== V5HHH1 (40S ribosomal protein SA), Ixodes ricinus ==

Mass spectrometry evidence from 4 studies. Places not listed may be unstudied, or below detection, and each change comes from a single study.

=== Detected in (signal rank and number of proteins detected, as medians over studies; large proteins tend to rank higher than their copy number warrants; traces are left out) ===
- midgut  #150 of 810 (4 studies, 110 to 190)

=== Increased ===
- fully fed vs unfed [midgut of Ixodes ricinus nymphs]: 1.9x (n=3)
- 3 days of feeding vs unfed [midgut of adult female Ixodes ricinus ticks]: 2.1x (n=3)
- 5 days of feeding vs unfed [midgut of adult female Ixodes ricinus ticks]: 2x (n=3)
- 4 days after detachment vs unfed [midgut of adult female Ixodes ricinus ticks]: 1.8x (n=3)
- 11 days after detachment vs unfed [midgut of adult female Ixodes ricinus ticks]: 2.3x (n=3)